# nusA, Transcription termination/antitermination protein NusA, Mycolicibacterium smegmatis [A0QVM4]

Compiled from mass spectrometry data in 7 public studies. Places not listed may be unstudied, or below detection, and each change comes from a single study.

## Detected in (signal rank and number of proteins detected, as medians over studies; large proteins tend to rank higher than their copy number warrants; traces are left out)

- cultured cells	rank 320 of 3200 (6 studies, 120 to 910)

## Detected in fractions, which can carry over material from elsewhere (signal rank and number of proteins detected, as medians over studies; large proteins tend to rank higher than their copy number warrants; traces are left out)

- cultured cells, ribosomes	rank 240 of 3100 (1 study)
- cultured cells, soluble fraction	rank 380 of 1600 (1 study)